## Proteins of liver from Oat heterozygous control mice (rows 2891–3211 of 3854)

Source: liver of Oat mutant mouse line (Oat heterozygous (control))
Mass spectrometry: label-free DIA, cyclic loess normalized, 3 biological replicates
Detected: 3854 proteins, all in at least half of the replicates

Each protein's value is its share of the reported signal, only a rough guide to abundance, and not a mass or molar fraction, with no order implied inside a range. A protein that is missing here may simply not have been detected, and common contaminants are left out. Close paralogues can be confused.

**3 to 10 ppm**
Mitochondrial potassium channel ATP-binding subunit (Abcb8); ATP-binding cassette sub-family F member 2 (Abcf2); Phosphatidylserine lipase ABHD16A (Abhd16a); BRISC complex subunit Abraxas 2 (Abraxas2); Angiotensin-converting enzyme 2 (Ace2); Acyl-coenzyme A amino acid N-acyltransferase 2 (Acnat2); Actin-related protein 10 (Actr10); All-trans-retinol dehydrogenase [NAD(+)] ADH7 (Adh7); Alkyldihydroxyacetonephosphate synthase, peroxisomal (Agps); A-kinase anchor protein 1, mitochondrial (Akap1); Alpha-1,3/1,6-mannosyltransferase ALG2 (Alg2); AMP deaminase 2 (Ampd2); Anoctamin-6 (Ano6); Rho guanine nucleotide exchange factor 12 (Arhgef12); E3 ubiquitin-protein ligase ARIH1 (Arih1); E3 ubiquitin-protein ligase ARIH2 (Arih2).
ADP-ribosylation factor-like protein 6 (Arl6); Autophagy-related protein 16-1 (Atg16l1); Plasma membrane calcium-transporting ATPase 2 (Atp2b2); Phospholipid-transporting ATPase IA (Atp8a1); Ataxin-2 (Atxn2); Beta-1,4 N-acetylgalactosaminyltransferase 1 (B4galnt1); Large proline-rich protein BAG6 (Bag6); Bcl-2 homologous antagonist/killer (Bak1); Tyrosine-protein kinase BAZ1B (Baz1b); BH3-interacting domain death agonist (Bid); Bisphosphoglycerate mutase (Bpgm); C2 domain-containing protein 2 (C2cd2); Cell adhesion molecule 2 (Cadm2); Calcium/calmodulin-dependent protein kinase type II subunit beta (Camk2b); Probable cysteine--tRNA ligase, mitochondrial (Cars2); Peripheral plasma membrane protein CASK (Cask).
Calsequestrin-2 (Casq2); Caveolae-associated protein 2 (Cavin2); T-complex protein 1 subunit zeta-2 (Cct6b); CD44 antigen (Cd44); Cyclin-dependent kinase 11B (Cdk11b); Cyclin-dependent kinase 6 (Cdk6); Centrosomal protein of 170 kDa (Cep170); Carboxylic ester hydrolase (Ces2h); Complement factor I (Cfi); MICOS complex subunit Mic25 (Chchd6); Calcium-activated chloride channel regulator 4A (Clca4a); Cyclic nucleotide-gated channel beta-1 (Cngb1); CB1 cannabinoid receptor-interacting protein 1 (Cnrip1); Contactin-1 (Cntn1); Collagen alpha-2(VI) chain (Col6a2); Procollagen galactosyltransferase 1 (Colgalt1).
2-methoxy-6-polyprenyl-1,4-benzoquinol methylase, mitochondrial (Coq5); Heme A synthase COX15 (Cox15); Cytochrome c oxidase subunit 6A1, mitochondrial (Cox6a1); Complexin-3 (Cplx3); Alpha-crystallin B chain (Cryab); Cytochrome b-245 chaperone 1 (Cybc1); Cytochrome P450, family 2, subfamily c, polypeptide 65 (Cyp2c65); Cytochrome P450 CYP2J9 (Cyp2j9); Cytochrome P450, family 4, subfamily f, polypeptide 39 (Cyp4f39); Cytochrome P450 7A1 (Cyp7a1); Drebrin (Dbn1); Deoxyguanosine kinase, mitochondrial (Dguok); DIS3-like exonuclease 2 (Dis3l2); Disks large homolog 4 (Dlg4); 5-hydroxymethyl-dUMP N-hydrolase (Dnph1); Dipeptidase 1 (Dpep1).
Desmocollin-2 (Dsc2); Nondiscriminating glutamyl-tRNA synthetase EARS2, mitochondrial (Ears2); Translation initiation factor eIF2B subunit beta (Eif2b2); Endoplasmic reticulum membrane protein complex subunit 7 (Emc7); Endonuclease domain-containing 1 protein (Endod1); Cytosolic endo-beta-N-acetylglucosaminidase (Engase); Epiplakin (Eppk1); Ergosterol biosynthetic protein 28 homolog (Erg28); Erlin-1 (Erlin1); Fatty acid-binding protein, brain (Fabp7); Oxaloacetate tautomerase FAHD1, mitochondrial (Fahd1); Soluble lamin-associated protein of 75 kDa (Fam169a); Ketosamine-3-kinase (Fn3krp); Glutamate decarboxylase 1 (Gad1); Guanylate-binding protein 9 (Gbp9); Lysophospholipase D GDPD1 (Gdpd1).
GDP-D-glucose phosphorylase 1 (Gdpgp1); Ribosome-releasing factor 2, mitochondrial (Gfm2); PDZ domain-containing protein GIPC1 (Gipc1); Guanine nucleotide-binding protein G(I)/G(S)/G(T) subunit beta-3 (Gnb3); Guanine nucleotide-binding protein subunit beta-5 (Gnb5); Cell surface A33 antigen (Gpa33); Neuronal membrane glycoprotein M6-a (Gpm6a); Glycogen synthase kinase-3 beta (Gsk3b); Very-long-chain (3R)-3-hydroxyacyl-CoA dehydratase 2 (Hacd2); HCLS1-associated protein X-1 (Hax1); Histone deacetylase 1 (Hdac1); Hephaestin (Heph); Protein HEXIM1 (Hexim1); Huntingtin-interacting protein 1-related protein (Hip1r); 17S U2 SnRNP complex component HTATSF1 (Htatsf1); Antiviral innate immune response effector IFIT1 (Ifit1).
Immunoglobulin kappa chain variable 9-120 (Igkv9-120); Alpha-internexin (Ina); Importin-9 (Ipo9); Integrin beta-2 (Itgb2); Inosine triphosphate pyrophosphatase (Itpa); Tyrosine-protein kinase JAK1 (Jak1); Kinesin-like protein KIF1B (Kif1b); Kinesin-like protein KIF2A (Kif2a); Lysosome-associated membrane glycoprotein 1 (Lamp1); Ragulator complex protein LAMTOR1 (Lamtor1); Endoplasmic reticulum junction formation protein lunapark (Lnpk); Leucine-rich repeat flightless-interacting protein 1 (Lrrfip1); Dolichyl-diphosphooligosaccharide--protein glycosyltransferase subunit MAGT1 (Magt1); Dual specificity mitogen-activated protein kinase kinase 2 (Map2k2); Ensconsin (Map7); Microtubule-associated protein RP/EB family member 2 (Mapre2).
MARCKS-related protein (Marcksl1); Serine/threonine-protein kinase MARK2 (Mark2); Methylmalonyl-CoA epimerase, mitochondrial (Mcee); MMS19 nucleotide excision repair protein homolog (Mms19); 2-acylglycerol O-acyltransferase 2 (Mogat2); Mitochondrial inner membrane protein Mpv17 (Mpv17); Large ribosomal subunit protein mL65 (Mrps30); Small ribosomal subunit protein mS31 (Mrps31); RNA-binding protein Musashi homolog 1 (Msi1); RNA-binding protein Musashi homolog 2 (Msi2); Myotubularin (Mtm1); Protein MTSS 2 (Mtss2); Matrix-remodeling-associated protein 7 (Mxra7); Myosin-3 (Myh3); Myosin regulatory light polypeptide 9 (Myl9); Unconventional myosin-Ie (Myo1e).
Gamma-soluble NSF attachment protein (Napg); NADH dehydrogenase [ubiquinone] iron-sulfur protein 6, mitochondrial (Ndufs6); Nectin-2 (Nectin2); Negative elongation factor B (Nelfb); Protein Niban 2 (Niban2); NIF3-like protein 1 (Nif3l1); Nicotinamide/nicotinic acid mononucleotide adenylyltransferase 1 (Nmnat1); Neuroplastin (Nptn); FMR1-interacting protein NUFIP2 (Nufip2); ADP-ribose glycohydrolase OARD1 (Oard1); Protein O-GlcNAcase (Oga); oxoglutarate dehydrogenase (succinyl-transferring) (Ogdhl); Oxysterol-binding protein-related protein 9 (Osbpl9); Platelet-activating factor acetylhydrolase IB subunit alpha1 (Pafah1b3); Protein mono-ADP-ribosyltransferase PARP10 (Parp10); PAX3- and PAX7-binding protein 1 (Paxbp1).
PDZ and LIM domain protein 7 (Pdlim7); Chronophin (Pdxp); Prefoldin subunit 6 (Pfdn6); Profilin-2 (Pfn2); Phosphatase and actin regulator 4 (Phactr4); Phosphatidylinositol 5-phosphate 4-kinase type-2 alpha (Pip4k2a); Lysosomal phospholipase A and acyltransferase (Pla2g15); 1-phosphatidylinositol 4,5-bisphosphate phosphodiesterase (Plcb4); Melanocyte protein PMEL (Pmel); Polymerase delta-interacting protein 3 (Poldip3); DNA-directed RNA polymerase II subunit RPB1 (Polr2a); Protein phosphatase 1F (Ppm1f); Serine/threonine-protein phosphatase 2A 65 kDa regulatory subunit A beta isoform (Ppp2r1b); Serine/threonine-protein phosphatase 2A 56 kDa regulatory subunit epsilon isoform (Ppp2r5e); Serine/threonine-protein phosphatase 4 catalytic subunit (Ppp4c); Serine/threonine-protein phosphatase 4 regulatory subunit 2 (Ppp4r2).
Serine/threonine-protein phosphatase 4 regulatory subunit 3A (Ppp4r3a); PRA1 family protein 2 (Praf2); Protein kinase C alpha type (Prkca); cGMP-dependent protein kinase 1 (Prkg1); Protein arginine N-methyltransferase 5 (Prmt5); Peripherin (Prph); Receptor-type tyrosine-protein phosphatase C (Ptprc); Ras-related protein Rab-6B (Rab6b); Geranylgeranyl transferase type-2 subunit beta (Rabggtb); Rab-like protein 6 (Rabl6); mRNA export factor (Rae1); Ankycorbin (Rai14); RAS p21 protein activator 1 (Rasa1); RNA-binding protein 47 (Rbm47); Retinol dehydrogenase 12 (Rdh12); N-acylglucosamine 2-epimerase (Renbp).
Regulator of G-protein signaling 9 (Rgs9); E3 ubiquitin-protein ligase RING1 (Ring1); Ribose-5-phosphate isomerase (Rpia); Ribosomal protein eL22-like 1 (Rpl22l1); Ras-related GTP-binding protein B (Rragb); Ras-related protein R-Ras2 (Rras2); RUS family member 1 (Rusf1); Protein S100-B (S100b); Secretory carrier-associated membrane protein 1 (Scamp1); Secernin-1 (Scrn1); Sec24-related gene family, member B (S. cerevisiae) (Sec24b); Protein transport protein Sec61 subunit alpha isoform 2 (Sec61a2); Nucleoporin SEH1 (Seh1l); O-phosphoseryl-tRNA(Sec) selenium transferase (Sepsecs); Septin-4 (Septin4); Septin-6 (Septin6).
Serine hydrolase-like protein (Serhl); Alpha-1-antitrypsin 1-5 (Serpina1e); Heparin cofactor 2 (Serpind1); Tyrosine-protein phosphatase non-receptor type substrate 1 (Sirpa); Solute carrier family 15 member 1 (Slc15a1); Excitatory amino acid transporter 1 (Slc1a3); Neutral amino acid transporter A (Slc1a4); Peroxisomal membrane protein PMP34 (Slc25a17); Mitochondrial adenyl nucleotide antiporter SLC25A24 (Slc25a24); Solute carrier family 25 member 32 (Slc25a32); Choline transporter-like protein 1 (Slc44a1); Sodium- and chloride-dependent GABA transporter 2 (Slc6a13); Sodium-dependent neutral amino acid transporter B(0)AT1 (Slc6a19); Solute carrier organic anion transporter family member 2B1 (Slco2b1); STE20-like serine/threonine-protein kinase (Slk); Gamma-synuclein (Sncg).
Small nuclear ribonucleoprotein Sm D2 (Snrpd2); Sorting nexin-27 (Snx27); Vinexin (Sorbs3); Stabilin-2 (Stab2); Signal transducing adapter molecule 1 (Stam); Striatin (Strn); Switch-associated protein 70 (Swap70); Synaptogyrin-3 (Syngr3); Synaptoporin (Synpr); E3 ubiquitin-protein ligase synoviolin (Syvn1); Transmembrane anterior posterior transformation protein 1 (Tapt1); Transcription elongation regulator 1 (Tcerg1); Treacle protein (Tcof1); Transferrin receptor protein 1 (Tfrc); Thrombospondin-4 (Thbs4); Transportin-2 (Tnpo2).
Tenascin-R (Tnr); Tensin-2 (Tns2); Mitochondrial import receptor subunit TOM34 (Tomm34); Torsin-1A-interacting protein 1 (Tor1aip1); Tetratricopeptide repeat protein 1 (Ttc1); Tetratricopeptide repeat protein 39B (Ttc39b); Tubulin alpha-1A chain (Tuba1a); U2 snRNP-associated SURP motif-containing protein (U2surp); Nucleolar transcription factor 1 (Ubtf); Uridine-cytidine kinase 1 (Uck1); Ufm1-specific protease 2 (Ufsp2); Protein unc-119 homolog A (Unc119); Protein unc-45 homolog A (Unc45a); Ubiquinol-cytochrome c reductase complex assembly factor 1 (Uqcc1); Ubiquitin carboxyl-terminal hydrolase 12 (Usp12); Ubiquitin carboxyl-terminal hydrolase 24 (Usp24).
Vacuolar protein sorting-associated protein 16 homolog (Vps16); Actin-binding protein WASF2 (Wasf2); WD repeat-containing protein 11 (Wdr11); WD repeat-containing protein 81 (Wdr81); 5'-3' exoribonuclease 2 (Xrn2); Zinc finger and BTB domain-containing protein 20 (Zbtb20); Zinc finger CCCH domain-containing protein 18 (Zc3h18); DBIRD complex subunit ZNF326 (Znf326); Centromere/kinetochore protein zw10 homolog (Zw10).

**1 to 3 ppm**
ATP-binding cassette sub-family F member 3 (Abcf3); Aldo-keto reductase family 1, member B10 (aldose reductase) (Akr1b10); RNA demethylase ALKBH5 (Alkbh5); Rho GTPase-activating protein 35 (Arhgap35); Brain acid soluble protein 1 (Basp1); Adenylyl cyclase-associated protein 2 (Cap2); Parafibromin (Cdc73); CAP-Gly domain-containing linker protein 1 (Clip1); carboxypeptidase B1 (Tissue) (Cpb1); Cytoplasmic tRNA 2-thiolation protein 2 (Ctu2); Cytoglobin (Cygb); CYFIP-related Rac1 interactor A (Cyria); RNA helicase (Dhx16); ATP-dependent RNA helicase DHX30 (Dhx30); DnaJ homolog subfamily C member 9 (Dnajc9); Protein dpy-30 homolog (Dpy30); Dr1-associated corepressor (Drap1); Developmentally-regulated GTP-binding protein 2 (Drg2); Evolutionarily conserved signaling intermediate in Toll pathway, mitochondrial (Ecsit); Ectonucleoside triphosphate diphosphohydrolase 2 (Entpd2); Endoplasmic reticulum metallopeptidase 1 (Ermp1); Exocyst complex component 8 (Exoc8); Gastrotropin (Fabp6); FERM, ARHGEF and pleckstrin domain-containing protein 2 (Farp2); Phenylalanine--tRNA ligase, mitochondrial (Fars2); Fibulin-1 (Fbln1); F-BAR domain only protein 2 (Fcho2); Gamma-aminobutyric acid receptor-associated protein-like 2 (Gabarapl2); Golgin subfamily A member 3 (Golga3).
Neuronal membrane glycoprotein M6-b (Gpm6b); Histone H2B type 3-B (H2bc26); HEAT repeat-containing protein 5B (Heatr5b); Hepatocyte growth factor-regulated tyrosine kinase substrate (Hgs); Heparan-alpha-glucosaminide N-acetyltransferase (Hgsnat); Intestinal-type alkaline phosphatase (Iap); Inter-alpha-trypsin inhibitor heavy chain H1 (Itih1); Kelch-like ECH-associated protein 1 (Keap1); Hormone-sensitive lipase (Lipe); Lipase maturation factor 2 (Lmf2); Large ribosomal subunit protein uL11m (Mrpl11); Large ribosomal subunit protein mL41 (Mrpl41); Small ribosomal subunit protein bS6m (Mrps6); DNA mismatch repair protein Msh2 (Msh2); Neurochondrin (Ncdn); Glucocorticoid receptor (Nr3c1); Cleavage and polyadenylation specificity factor subunit 5 (Nudt21); Mitochondrial coenzyme A diphosphatase NUDT8 (Nudt8); Nuclear pore complex protein Nup133 (Nup133); Nuclear pore complex protein Nup98-Nup96 (Nup98); Nucleoredoxin-like protein 1 (Nxnl1); Phosphatidylinositol 5-phosphate 4-kinase type-2 beta (Pip4k2b); Protein phosphatase 1 regulatory subunit 21 (Ppp1r21); Prolyl endopeptidase-like (Prepl); Protein arginine N-methyltransferase 9 (Prmt9); UPF0598 protein C8orf82 homolog (Q8VE95); Ras-related protein Rab-13 (Rab13); RNA-binding protein 15 (Rbm15); Splicing factor 45 (Rbm17).
RNA-binding protein 3 (Rbm3); mRNA cap guanine-N(7) methyltransferase (Rnmt); RNA-binding protein Ro60 (RO60); U4/U6.U5 tri-snRNP-associated protein 1 (Sart1); Septin-5 (Septin5); Splicing factor 3B subunit 5 (Sf3b5); Superkiller complex protein 2 (Skic2); Sodium bicarbonate cotransporter 3 (Slc4a7); Serine/arginine-rich splicing factor 6 (Srsf6); Symplekin (Sympk); TIP41-like protein (Tiprl); TOM1-like protein 2 (Tom1l2); UDP-N-acetylhexosamine pyrophosphorylase (Uap1); Ubiquitin-like modifier-activating enzyme 7 (Uba7).